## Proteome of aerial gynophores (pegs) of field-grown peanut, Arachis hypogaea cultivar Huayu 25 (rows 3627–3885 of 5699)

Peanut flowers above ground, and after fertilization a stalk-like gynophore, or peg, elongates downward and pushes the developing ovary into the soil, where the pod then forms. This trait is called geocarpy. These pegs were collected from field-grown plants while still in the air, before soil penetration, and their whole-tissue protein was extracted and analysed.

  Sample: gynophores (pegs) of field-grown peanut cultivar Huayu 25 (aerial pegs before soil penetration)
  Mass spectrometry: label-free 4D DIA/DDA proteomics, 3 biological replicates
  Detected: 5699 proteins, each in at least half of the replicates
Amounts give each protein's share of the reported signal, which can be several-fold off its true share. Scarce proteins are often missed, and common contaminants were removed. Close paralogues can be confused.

| Rank | Gene name | Accession | Protein | Share (ppm) |
| --- | --- | --- | --- | --- |
| 3627 | Ahy_A03g015780 | A0A445E1H8 | Importin subunit alpha | 11 |
| 3628 | Ahy_A07g031492 | A0A445C409 | Peptidyl-prolyl cis-trans isomerase(predicted) | 11 |
| 3629 | Ahy_A07g036410 | A0A445CG20 | Glycosyltransferase | 11 |
| 3630 | Ahy_A09g041434 | A0A445BCT2 | ArsA_ATPase domain-containing protein | 11 |
| 3631 | Ahy_A05g025308 | A0A445D8G1 | Superoxide dismutase | 11 |
| 3632 | Ahy_A08g040587 | A0A445C0B7 | Protein MAINTENANCE OF PSII UNDER HIGH LIGHT 1(predicted) | 11 |
| 3633 | Ahy_A03g011825 | A0A445DRU5 | CN hydrolase domain-containing protein | 11 |
| 3634 | Ahy_B03g061726 | A0A444ZRQ7 | AMP-binding domain-containing protein | 11 |
| 3635 | Ahy_A03g012679 | A0A445DTY4 | HATPase_c domain-containing protein | 11 |
| 3636 | Ahy_A01g003951 | A0A445EUP8 | Rac-type small GTP-binding protein(predicted) | 11 |
| 3637 | Ahy_A04g017234 | A0A445DAH0 | Amidohydro-rel domain-containing protein | 11 |
| 3638 | Ahy_A07g030998 | A0A445C2J7 | Glycosyltransferase | 11 |
| 3639 | Ahy_B10g104042 | A0A444X4M9 | Secologanin synthase(predicted) | 11 |
| 3640 | Ahy_B10g106113 | A0A444X9V4 | ABC1 domain-containing protein | 11 |
| 3641 | Ahy_B04g069535 | A0A444ZCV9 | unnamed product(predicted) | 11 |
| 3642 | Ahy_A08g039194 | A0A445BVK4 | RRM domain-containing protein | 11 |
| 3643 | Ahy_A07g036939 | A0A445CHD9 | Glutathione S-transferase 3(predicted) | 11 |
| 3644 | Ahy_A08g040279 | A0A445BZD9 | Probable bifunctional methylthioribulose-1-phosphate dehydratase/enolase-phosphatase E1 | 11 |
| 3645 | Ahy_A03g010834 | A0A445DNN7 | Beta-glucosidase 40(predicted) | 11 |
| 3646 | Ahy_B05g077116 | A0A444Z4E0 | Probable 6-phosphogluconolactonase | 11 |
| 3647 | Ahy_B05g074157 | A0A444YY22 | CPSF_A domain-containing protein(predicted) | 11 |
| 3648 | Ahy_B03g063478 | A0A444ZXG1 | ABC1 domain-containing protein | 11 |
| 3649 | Ahy_A06g027608 | A0A445CP58 | Germin-like protein | 11 |
| 3650 | Ahy_A01g001490 | A0A445ENH1 | Calmodulin-binding protein(predicted) | 11 |
| 3651 | Ahy_B07g088292 | A0A444YE37 | Phosphatase-like protein Mtc923(predicted) | 11 |
| 3652 | Ahy_A02g006033 | A0A445E8K4 | HPt domain-containing protein | 11 |
| 3653 | Ahy_Scaffold1g107275 | A0A444WV91 | SWIB domain-containing protein | 11 |
| 3654 | Ahy_B01g055685 | A0A445AWU0 | Rapid alkalinization factor-like protein(predicted) | 11 |
| 3655 | Ahy_A04g018570 | A0A445DE08 | SEC7 domain-containing protein | 11 |
| 3656 | Ahy_B01g051960 | A0A445AN79 | WD_REPEATS_REGION domain-containing protein | 11 |
| 3657 | Ahy_A07g033638 | A0A445CA21 | Ubiquitin-fold modifier 1 | 11 |
| 3658 | Ahy_A02g006848 | A0A445EAX1 | Laccase | 11 |
| 3659 | Ahy_B01g054386 | A0A445ATT0 | Elongation factor Tu | 11 |
| 3660 | Ahy_B02g061598 | A0A445ALH0 | Cytochrome c oxidase assembly protein COX15 isogeny(predicted) | 11 |
| 3661 | Ahy_B05g073809 | A0A444YX30 | Polypyrimidine tract-binding protein-like 3 isoform A(predicted) | 11 |
| 3662 | Ahy_A09g041775 | A0A445BDS2 | CN hydrolase domain-containing protein | 11 |
| 3663 | Ahy_A01g004481 | A0A445EW68 | Neutral ceramidase | 11 |
| 3664 | Ahy_A06g027028 | A0A445CME4 | Methenyltetrahydrofolate cyclohydrolase | 11 |
| 3665 | Ahy_Scaffold1g106630 | A0A444WQX5 | RanBD1 domain-containing protein | 11 |
| 3666 | Ahy_A03g016748 | A0A445A9X6 | actin(predicted) | 11 |
| 3667 | Ahy_A02g006381 | A0A445E9L7 | Pectinesterase | 11 |
| 3668 | Ahy_A10g050758 | A0A445BAC3 | UCR_hinge domain-containing protein | 11 |
| 3669 | Ahy_A09g044218 | A0A445BJQ8 | Zeta-carotene desaturase | 11 |
| 3670 | Ahy_A05g022879 | A0A445D1U9 | H15 domain-containing protein | 11 |
| 3671 | Ahy_B03g068635 | A0A445AAQ8 | 11-oxo-beta-amyrin 30-oxidase-like(predicted) | 11 |
| 3672 | Ahy_A03g010513 | A0A444ZT83 | Cytochrome b-c1 complex subunit 6 | 11 |
| 3673 | Ahy_A03g011257 | A0A445DQ72 | Sucrose synthase | 11 |
| 3674 | Ahy_Scaffold8g108422 | A0A444WNX2 | Pentatricopeptide repeat-containing protein, mitochondrial isoform A(predicted) | 11 |
| 3675 | Ahy_A03g013810 | A0A445DW89 | Epimerase domain-containing protein | 11 |
| 3676 | Ahy_B08g093122 | A0A444Y5C5 | KOW domain-containing protein | 11 |
| 3677 | Ahy_B09g099869 | A0A444XV53 | Beta-lactamase-like protein | 11 |
| 3678 | Ahy_A10g048987 | A0A445B6I1 | RRM domain-containing protein(predicted) | 11 |
| 3679 | Ahy_A02g006399 | A0A445E9J6 | Cytochrome P450 83B1 (Fragment)(predicted) | 11 |
| 3680 | Ahy_A03g011281 | A0A445DQ91 | Protein kinase domain-containing protein | 11 |
| 3681 | GATB | A0A445DNI1 | Glutamyl-tRNA(Gln) amidotransferase subunit B, chloroplastic/mitochondrial | 11 |
| 3682 | Ahy_B05g073905 | A0A444YXE1 | heat shock protein 83(predicted) | 11 |
| 3683 | Ahy_A09g046722 | A0A445BQT6 | Ubiquitin-like modifier-activating enzyme 5 | 11 |
| 3684 | Ahy_A01g002730 | A0A445ERI0 | WD_REPEATS_REGION domain-containing protein | 11 |
| 3685 | Ahy_A07g032078 | A0A445C5Y3 | Peptidylprolyl isomerase | 10 |
| 3686 | Ahy_A05g023538 | A0A445D3Q3 | Profilin(predicted) | 10 |
| 3687 | Ahy_B01g051446 | A0A445ALU8 | AAI domain-containing protein | 10 |
| 3688 | Ahy_B01g055452 | A0A445AW86 | Carboxypeptidase | 10 |
| 3689 | Ahy_B07g087629 | A0A444YCL1 | Transmembrane protein 214-A(predicted) | 10 |
| 3690 | Ahy_A01g001101 | A0A445EM30 | Galactokinase(predicted) | 10 |
| 3691 | Ahy_A03g010900 | A0A445DP02 | Methyltransferase | 10 |
| 3692 | Ahy_Scaffold1g107507 | A0A444WW65 | O-fucosyltransferase family protein | 10 |
| 3693 | Ahy_A01g001458 | A0A445ENR6 | diacylglycerol kinase | 10 |
| 3694 | Ahy_A10g047226 | A0A445B1X5 | ATP12, ATPase F1F0-assembly protein(predicted) | 10 |
| 3695 | Ahy_B10g106007 | A0A444X9F8 | PPR_long domain-containing protein | 10 |
| 3696 | Ahy_A09g042671 | A0A445BGH1 | WD_REPEATS_REGION domain-containing protein | 10 |
| 3697 | Ahy_B08g094049 | A0A444Y7V7 | Kiwellin(predicted) | 10 |
| 3698 | Ahy_A06g027769 | A0A445CPP2 | Signal transducing adaptor molecule(predicted) | 10 |
| 3699 | Ahy_B04g069985 | A0A444ZE50 | Coatomer subunit epsilon(predicted) | 10 |
| 3700 | Ahy_A09g041757 | A0A445BDP5 | Leuk-A4-hydro_C domain-containing protein | 10 |
| 3701 | Ahy_B03g068129 | A0A445A8Q1 | ATP-dependent Clp protease proteolytic subunit | 10 |
| 3702 | Ahy_B02g057577 | A0A445ACL8 | Peptidase A1 domain-containing protein | 10 |
| 3703 | Ahy_A06g026779 | A0A445CLN9 | Exosome complex component RRP43(predicted) | 10 |
| 3704 | Ahy_A03g013056 | A0A445DUN9 | Peptide-methionine (R)-S-oxide reductase | 10 |
| 3705 | Ahy_A03g010173 | A0A445DLR9 | Exostosin domain-containing protein | 10 |
| 3706 | Ahy_B06g086045 | A0A444YWJ8 | TF-B3 domain-containing protein | 10 |
| 3707 | Ahy_B08g094311 | A0A444Y8L5 | DUF1336 domain-containing protein | 10 |
| 3708 | Ahy_A03g016174 | A0A445E2F9 | ABC transporter domain-containing protein | 10 |
| 3709 | Ahy_B09g099868 | A0A444XV27 | J domain-containing protein | 10 |
| 3710 | Ahy_B06g084353 | A0A444YRN1 | Flowering locus T-like protein(predicted) | 10 |
| 3711 | Ahy_A08g038973 | A0A445BUW8 | 5'-nucleotidase | 10 |
| 3712 | Ahy_B03g068700 | A0A445AAJ8 | Rhodanese domain-containing protein | 10 |
| 3713 | Ahy_B06g079808 | A0A444YG62 | GDSL esterase/lipase EXL1(predicted) | 10 |
| 3714 | Ahy_A03g016435 | A0A445E385 | Peptidyl-prolyl cis-trans isomerase | 10 |
| 3715 | Ahy_B03g064669 | A0A445A040 | Cytidine deaminase | 10 |
| 3716 | Ahy_A04g017536 | A0A445DBA3 | UDP-glycosyltransferase 83A1 isoform A(predicted) | 10 |
| 3717 | Ahy_A05g022162 | A0A445CZU0 | Importin N-terminal domain-containing protein | 10 |
| 3718 | Ahy_A03g016137 | A0A445E2D0 | Chalcone synthase (Fragment)(predicted) | 10 |
| 3719 | Ahy_B07g087436 | A0A444YC57 | Auxin response factor | 10 |
| 3720 | Ahy_B01g055527 | A0A445AWL1 | ATP citrate synthase | 10 |
| 3721 | Ahy_A10g047402 | A0A445B2F9 | Protein kinase domain-containing protein | 10 |
| 3722 | Ahy_A04g018019 | A0A445DCM7 | Transmembrane protein, putative(predicted) | 10 |
| 3723 | Ahy_A04g021172 | A0A445DJW5 | 50S ribosomal protein L4(predicted) | 10 |
| 3724 | Ahy_B04g069179 | A0A444ZBX9 | Rhodanese domain-containing protein | 10 |
| 3725 | Ahy_A02g006242 | A0A445E9D0 | pentatricopeptide repeat-containing protein At1g10270-like(predicted) | 10 |
| 3726 | Ahy_A06g028144 | A0A445CQH0 | IU_nuc_hydro domain-containing protein | 10 |
| 3727 | Ahy_A01g004467 | A0A445EW63 | Proliferating cell nuclear antigen | 10 |
| 3728 | Ahy_B05g076004 | A0A444Z2C7 | Homoserine dehydrogenase | 10 |
| 3729 | Ahy_B04g069633 | A0A444ZD40 | AMPKBI domain-containing protein | 10 |
| 3730 | Ahy_A05g022241 | A0A445D060 | Alpha-xylosidase 1(predicted) | 10 |
| 3731 | Ahy_A06g030889 | A0A445CXQ6 | Snakin-1(predicted) | 10 |
| 3732 | Ahy_A04g019931 | A0A445DGV1 | Carboxypeptidase(predicted) | 10 |
| 3733 | Ahy_B09g100161 | A0A444XVX1 | 1,2-dihydroxy-3-keto-5-methylthiopentene dioxygenase | 10 |
| 3734 | Ahy_B06g086101 | A0A444YWS5 | Putative membrane protein(predicted) | 10 |
| 3735 | Ahy_A10g047177 | A0A445B1W4 | Bifunctional dihydrofolate reductase-thymidylate synthase | 10 |
| 3736 | Ahy_B01g052526 | A0A445APR1 | RNA_pol_Rpb5_N domain-containing protein | 10 |
| 3737 | Ahy_B09g095158 | A0A444XD35 | Serine/threonine-protein phosphatase 2A 55 kDa regulatory subunit B | 10 |
| 3738 | Ahy_B08g092323 | A0A444Y3Q2 | Uroporphyrinogen decarboxylase | 10 |
| 3739 | Ahy_A03g011138 | A0A445DPR9 | Tetratricopeptide repeat(predicted) | 10 |
| 3740 | Ahy_A09g042650 | A0A445BGF9 | PNP_UDP_1 domain-containing protein | 10 |
| 3741 | Ahy_B10g105822 | A0A444X9A0 | Pre-mRNA-splicing factor isy1(predicted) | 10 |
| 3742 | Ahy_B03g062658 | A0A444ZUY1 | Dentin sialophosphoprotein, putative(predicted) | 9.9 |
| 3743 | Ahy_B09g095648 | A0A444XFW7 | Cytochrome P450 | 9.9 |
| 3744 | Ahy_B05g078665 | A0A444Z7S6 | Oxidored_FMN domain-containing protein | 9.9 |
| 3745 | Ahy_A06g029322 | A0A445CT40 | Calcium load-activated calcium channel | 9.9 |
| 3746 | Ahy_B05g073917 | A0A444YXC7 | PPPDE domain-containing protein | 9.9 |
| 3747 | Ahy_B09g100116 | A0A444XVR7 | Amine oxidase | 9.9 |
| 3748 | Ahy_A04g017195 | A0A445DA95 | Enoyl-CoA delta isomerase 1, peroxisomal (Fragment)(predicted) | 9.9 |
| 3749 | Ahy_A05g023302 | A0A445D2Z0 | Profilin | 9.9 |
| 3750 | Ahy_A04g018837 | A0A445DEP9 | 40S ribosomal protein S25 | 9.8 |
| 3751 | Ahy_B03g068805 | A0A445ABE3 | Transmembrane protein, putative(predicted) | 9.8 |
| 3752 | Ahy_B05g073906 | A0A444YXC0 | Protein kinase domain-containing protein | 9.8 |
| 3753 | Ahy_A02g005548 | A0A445E764 | carotene epsilon-monooxygenase, chloroplastic-like(predicted) | 9.8 |
| 3754 | Ahy_A05g022243 | A0A445CZZ6 | Epimerase domain-containing protein | 9.8 |
| 3755 | Ahy_A06g030181 | A0A445CVL6 | SHSP domain-containing protein(predicted) | 9.8 |
| 3756 | Ahy_B06g085383 | A0A444YUB8 | TOM1-like protein 2(predicted) | 9.8 |
| 3757 | Ahy_A04g018524 | A0A445DDX8 | 11-oxo-beta-amyrin 30-oxidase-like(predicted) | 9.8 |
| 3758 | Ahy_B01g056111 | A0A445AY36 | Putative ovule protein(predicted) | 9.8 |
| 3759 | Ahy_B03g062391 | A0A444ZUG5 | TPR_REGION domain-containing protein | 9.8 |
| 3760 | Ahy_A01g002246 | A0A445EQM1 | 30S ribosomal protein S8, chloroplastic(predicted) | 9.8 |
| 3761 | Ahy_B05g076290 | A0A444Z2X9 | Putative ethanolamine kinase A(predicted) | 9.8 |
| 3762 | Ahy_A03g016042 | A0A445E237 | Zinc finger CCCH domain-containing protein 53 isoform A(predicted) | 9.8 |
| 3763 | Ahy_A07g033410 | A0A445C981 | Glucose-6-phosphate isomerase | 9.8 |
| 3764 | Ahy_A01g000908 | A0A445ELP1 | 1-deoxy-D-xylulose-5-phosphate synthase | 9.8 |
| 3765 | Ahy_A01g000901 | A0A445ELG0 | Pyrimidine-specific ribonucleoside hydrolase RihA isoform A(predicted) | 9.7 |
| 3766 | Ahy_A08g039853 | A0A445BXG8 | Nuclear cap-binding protein subunit 2 | 9.7 |
| 3767 | Ahy_Scaffold1g107201 | A0A444WUZ4 | SAC domain-containing protein | 9.7 |
| 3768 | Ahy_A01g000950 | A0A445ELN0 | NADH dehydrogenase [ubiquinone] 1 alpha subcomplex assembly factor 4(predicted) | 9.7 |
| 3769 | Ahy_A07g034509 | A0A445CC13 | Glycos_transf_1 domain-containing protein | 9.7 |
| 3770 | Ahy_B01g053083 | A0A445AR12 | Ribosomal_L9_C domain-containing protein | 9.7 |
| 3771 | Ahy_A09g045639 | A0A445BMT1 | U1 small nuclear ribonucleoprotein C | 9.7 |
| 3772 | Ahy_B10g100724 | A0A444WXI8 | TPT domain-containing protein | 9.7 |
| 3773 | Ahy_B09g099306 | A0A444XTF6 | Light-harvesting complex-like protein OHP2, chloroplastic(predicted) | 9.6 |
| 3774 | Ahy_A09g044936 | A0A445BL65 | AMP_N domain-containing protein | 9.6 |
| 3775 | Ahy_A05g024611 | A0A445D6E0 | Remorin_C domain-containing protein | 9.6 |
| 3776 | Ahy_B10g105540 | A0A444X8C6 | KH domain-containing protein(predicted) | 9.6 |
| 3777 | Ahy_A08g040381 | A0A445BZ10 | Actin-related protein 7(predicted) | 9.6 |
| 3778 | Ahy_A10g047751 | A0A445B3B5 | Beta-glucuronosyltransferase GlcAT14A (Fragment)(predicted) | 9.6 |
| 3779 | Ahy_A08g039856 | A0A445BXJ2 | J domain-containing protein | 9.6 |
| 3780 | Ahy_A06g027864 | A0A445CQ39 | RRM domain-containing protein | 9.6 |
| 3781 | Ahy_B08g092532 | A0A444Y468 | D-amino-acid transaminase, chloroplastic-like(predicted) | 9.6 |
| 3782 | Ahy_A09g045819 | A0A445BN85 | Glutathione transferase | 9.6 |
| 3783 | Ahy_A07g034067 | A0A445CB76 | Matrin-type domain-containing protein | 9.6 |
| 3784 | Ahy_A03g010562 | A0A444ZTV2 | myosin heavy chain(predicted) | 9.6 |
| 3785 | Ahy_B04g069946 | A0A444ZE15 | 4-nitrophenyl phosphatase(predicted) | 9.6 |
| 3786 | Ahy_A05g021967 | A0A445CZ80 | Tubulin beta chain | 9.6 |
| 3787 | Ahy_A06g027255 | A0A445CN55 | Nitrate transporter 1.2(predicted) | 9.5 |
| 3788 | Ahy_A02g009076 | A0A445EFS7 | Protein root UVB sensitive 2, chloroplastic (Fragment)(predicted) | 9.5 |
| 3789 | Ahy_A05g024882 | A0A445D6Y4 | Stromal processing peptidase, chloroplastic(predicted) | 9.5 |
| 3790 | Ahy_A07g036075 | A0A445CF62 | Isocitrate dehydrogenase | 9.5 |
| 3791 | Ahy_A03g016754 | A0A445E487 | Heat shock 70 (Fragment)(predicted) | 9.5 |
| 3792 | Ahy_B07g086656 | A0A444YAC3 | ABC1 domain-containing protein | 9.5 |
| 3793 | Ahy_A05g022089 | A0A445CZK4 | Abhydrolase_3 domain-containing protein(predicted) | 9.5 |
| 3794 | Ahy_A10g047576 | A0A445B2W9 | Phytocyanin domain-containing protein | 9.5 |
| 3795 | Ahy_B06g084204 | A0A444YRC8 | Shikimate O-hydroxycinnamoyltransferase(predicted) | 9.5 |
| 3796 | Ahy_A10g049905 | A0A445B866 | Abhydrolase_3 domain-containing protein | 9.5 |
| 3797 | Ahy_B05g076116 | A0A444Z2N8 | Nucleobase-ascorbate transporter 6(predicted) | 9.5 |
| 3798 | Ahy_B04g070219 | A0A444ZFR5 | Phosphatase 2C (PP2C)-like protein(predicted) | 9.4 |
| 3799 | Ahy_B01g055832 | A0A445AXB2 | DLH domain-containing protein | 9.4 |
| 3800 | Ahy_A03g015726 | A0A445E1B4 | TPR_REGION domain-containing protein | 9.4 |
| 3801 | Ahy_A04g018272 | A0A445DDA8 | pre-mRNA-splicing ATP-dependent RNA helicase prp28(predicted) | 9.4 |
| 3802 | Ahy_B07g088347 | A0A444YEA3 | AO2(predicted) | 9.4 |
| 3803 | Ahy_A01g001430 | A0A445EN95 | Tetraspanin-8(predicted) | 9.4 |
| 3804 | Ahy_A02g009804 | A0A445EIE0 | Transmembrane protein, putative(predicted) | 9.4 |
| 3805 | Ahy_B03g068339 | A0A445A9N8 | Octanoyltransferase(predicted) | 9.4 |
| 3806 | Ahy_B01g055378 | A0A445AW10 | MBD domain-containing protein | 9.4 |
| 3807 | Ahy_A04g017918 | A0A445DCG3 | Tyrosinase_Cu-bd domain-containing protein | 9.4 |
| 3808 | Ahy_Scaffold1g106997 | A0A444WU56 | Calcium-transporting ATPase | 9.4 |
| 3809 | LSM4 | A0A445E5Q2 | U6 snRNA-associated Sm-like protein LSm4 | 9.4 |
| 3810 | Ahy_A07g033149 | A0A445C8M1 | Lecithin-cholesterol acyltransferase-like 1(predicted) | 9.4 |
| 3811 | Ahy_A01g002871 | A0A445ES44 | Protein transport protein sec16 | 9.4 |
| 3812 | Ahy_A07g036941 | A0A445CHE3 | Glutathione S-transferase 3(predicted) | 9.4 |
| 3813 | Ahy_A06g028190 | A0A445CQH5 | Cell division protein FtsZ-like 2-1, chloroplastic (Fragment)(predicted) | 9.3 |
| 3814 | Ahy_Scaffold1g107075 | A0A444WUL0 | MSP domain-containing protein | 9.3 |
| 3815 | Ahy_B08g094177 | A0A444Y881 | NAD(P)-bd_dom domain-containing protein | 9.3 |
| 3816 | Ahy_B09g094649 | A0A444XBW7 | Protein RAE1(predicted) | 9.3 |
| 3817 | Ahy_B09g099785 | A0A444XUP6 | Vesicle-associated membrane protein 72(predicted) | 9.3 |
| 3818 | Ahy_A09g046319 | A0A445BPG1 | Ribosomal_L28e domain-containing protein | 9.3 |
| 3819 | Ahy_A10g046792 | A0A445B0I7 | Aa_trans domain-containing protein | 9.3 |
| 3820 | Ahy_B03g068807 | A0A445AAW1 | DYW_deaminase domain-containing protein | 9.3 |
| 3821 | Ahy_B09g095725 | A0A444XFZ3 | unnamed product(predicted) | 9.3 |
| 3822 | Ahy_B01g056654 | A0A445AZD2 | RRM domain-containing protein | 9.3 |
| 3823 | Ahy_B09g100257 | A0A444XXC6 | Short-chain dehydrogenase TIC 32 | 9.3 |
| 3824 | Ahy_B06g081049 | A0A444YJZ9 | Aminopeptidase P2 isoform A(predicted) | 9.3 |
| 3825 | Ahy_A03g014071 | A0A445DWW6 | Hydrolase_4 domain-containing protein | 9.3 |
| 3826 | Ahy_A05g022527 | A0A445D0Y2 | TOG domain-containing protein | 9.3 |
| 3827 | Ahy_A02g005300 | A0A445E6A7 | Cytochrome P450 704C1(predicted) | 9.3 |
| 3828 | Ahy_A07g031892 | A0A445C5G5 | Phosphoinositide phospholipase C | 9.3 |
| 3829 | Ahy_A02g009404 | A0A445EGW3 | RmlD_sub_bind domain-containing protein | 9.2 |
| 3830 | Ahy_B03g061720 | A0A444ZRL5 | Rieske domain-containing protein | 9.2 |
| 3831 | Ahy_A04g020621 | A0A445DI58 | protein TRIGALACTOSYLDIACYLGLYCEROL 4, chloroplastic-like(predicted) | 9.2 |
| 3832 | Ahy_B10g105991 | A0A444X9F6 | Fatty acid hydroxylase domain-containing protein | 9.2 |
| 3833 | Ahy_A02g006524 | A0A445EAN9 | Patellin-6(predicted) | 9.2 |
| 3834 | Ahy_A09g045681 | A0A445BMV6 | 50S ribosomal protein L9, chloroplastic | 9.2 |
| 3835 | Ahy_A09g046678 | A0A445BQL5 | Defective in cullin neddylation protein | 9.2 |
| 3836 | Ahy_A07g036200 | A0A445CFI5 | Alpha-MPP | 9.2 |
| 3837 | Ahy_B01g053050 | A0A445AQZ3 | Protein kinase domain-containing protein | 9.2 |
| 3838 | Ahy_B03g062472 | A0A444ZUA9 | Cysteine-rich repeat secretory protein 12 (Fragment)(predicted) | 9.2 |
| 3839 | Ahy_B05g074540 | A0A444YZ99 | Protein kinase domain-containing protein | 9.2 |
| 3840 | Ahy_B10g105243 | A0A444X7J9 | Plant/F13G24-250 protein(predicted) | 9.2 |
| 3841 | Ahy_A09g042676 | A0A445BGJ5 | TYR_PHOSPHATASE_2 domain-containing protein | 9.2 |
| 3842 | Ahy_A07g031574 | A0A445C4C9 | UDPGT domain-containing protein | 9.1 |
| 3843 | Ahy_A09g042227 | A0A445BF71 | EGF-like domain-containing protein | 9.1 |
| 3844 | Ahy_A07g033334 | A0A445C905 | Ubiquitin-fold modifier-conjugating enzyme 1 | 9.1 |
| 3845 | Ahy_A01g000941 | A0A445ELL6 | Sucrose nonfermenting 4-like protein isoform A(predicted) | 9.1 |
| 3846 | Ahy_A08g037719 | A0A445BRL2 | Putative ovule protein(predicted) | 9.1 |
| 3847 | Ahy_B03g068747 | A0A445AB42 | Xyloglucan endotransglucosylase/hydrolase | 9.1 |
| 3848 | Ahy_B09g099146 | A0A444XTW2 | TPR_REGION domain-containing protein | 9.1 |
| 3849 | Ahy_A02g007014 | A0A445EB92 | AAI domain-containing protein | 9.1 |
| 3850 | Ahy_B02g059269 | A0A445AGE9 | glutathione S-transferase L3(predicted) | 9.1 |
| 3851 | Ahy_A01g004548 | A0A445EWE1 | HATPase_c domain-containing protein | 9.1 |
| 3852 | Ahy_B09g094502 | A0A444XC08 | SUN domain-containing protein(predicted) | 9 |
| 3853 | Ahy_B09g096210 | A0A444XJ44 | Ubiquitin thioesterase OTU1 | 9 |
| 3854 | Ahy_B09g099208 | A0A444XT66 | Mitochondrial import receptor subunit | 9 |
| 3855 | Ahy_A07g032363 | A0A445C6N1 | anthranilate N-methyltransferase-like(predicted) | 9 |
| 3856 | Ahy_B03g061645 | A0A444ZRL1 | GBF-interacting protein 1-like isoform A(predicted) | 9 |
| 3857 | Ahy_A08g040338 | A0A445BYX6 | PsbP domain-containing protein | 9 |
| 3858 | Ahy_A04g021182 | A0A445DJX5 | Pyridoxal phosphate homeostasis protein | 9 |
| 3859 | Ahy_A01g004784 | A0A445EX55 | Aldehyde dehydrogenase | 9 |
| 3860 | Ahy_A09g042091 | A0A445BEP9 | Glyco_transf_20 domain-containing protein | 9 |
| 3861 | Ahy_A06g027416 | A0A445CNK8 | Signal peptidase complex subunit 3 | 9 |
| 3862 | Ahy_B01g054905 | A0A445AUJ2 | RNase III domain-containing protein | 9 |
| 3863 | Ahy_B05g074070 | A0A444YXU4 | BAG family molecular chaperone regulator 3(predicted) | 9 |
| 3864 | Ahy_B04g070362 | A0A444ZGI4 | DNA helicase | 8.9 |
| 3865 | Ahy_A05g025151 | A0A445D7Z5 | PI31_Prot_N domain-containing protein | 8.9 |
| 3866 | Ahy_B10g106229 | A0A444XA59 | Choline_kin_N domain-containing protein(predicted) | 8.9 |
| 3867 | Ahy_B10g105286 | A0A444X7M9 | F3'H(predicted) | 8.9 |
| 3868 | Ahy_B02g060283 | A0A445AIA6 | Magnesium chelatase | 8.9 |
| 3869 | Ahy_B05g077978 | A0A444Z607 | Glutathione S-transferase GST 5(predicted) | 8.9 |
| 3870 | Ahy_A08g039956 | A0A445BYE3 | Peroxidase | 8.9 |
| 3871 | Ahy_B03g062616 | A0A444ZUW6 | Alpha-amylase | 8.9 |
| 3872 | Ahy_A08g040220 | A0A445BYI3 | Fiber protein Fb34(predicted) | 8.9 |
| 3873 | Ahy_B10g106069 | A0A444X9Q9 | Chloride channel protein(predicted) | 8.9 |
| 3874 | Ahy_B08g089413 | A0A444XXV6 | Phospholipase D | 8.9 |
| 3875 | MOCS3 | A0A445C3C6 | Adenylyltransferase and sulfurtransferase MOCS3 | 8.9 |
| 3876 | Ahy_B07g088711 | A0A444YFC5 | Aspartate carbamoyltransferase | 8.8 |
| 3877 | Ahy_B09g096750 | A0A444XM28 | Benzyl alcohol O-benzoyltransferase-like protein (Fragment)(predicted) | 8.8 |
| 3878 | Ahy_A05g021722 | A0A445CY23 | NmrA domain-containing protein(predicted) | 8.8 |
| 3879 | Ahy_A07g036296 | A0A445CFS4 | RRM domain-containing protein | 8.8 |
| 3880 | Ahy_B02g061337 | A0A445AKP0 | GYF_2 domain-containing protein | 8.8 |
| 3881 | Ahy_A08g040038 | A0A445BYL5 | SHSP domain-containing protein | 8.8 |
| 3882 | Ahy_B08g090272 | A0A444XZW3 | Glycosyltransferase family 92 protein(predicted) | 8.8 |
| 3883 | Ahy_B03g067537 | A0A445A727 | Component of oligomeric Golgi complex 7 | 8.8 |
| 3884 | Ahy_A04g020344 | A0A445DHK4 | Transmembrane protein, putative(predicted) | 8.8 |
| 3885 | Ahy_B10g106561 | A0A444XB73 | Putative complex I intermediate-associated protein 30 (Fragment)(predicted) | 8.8 |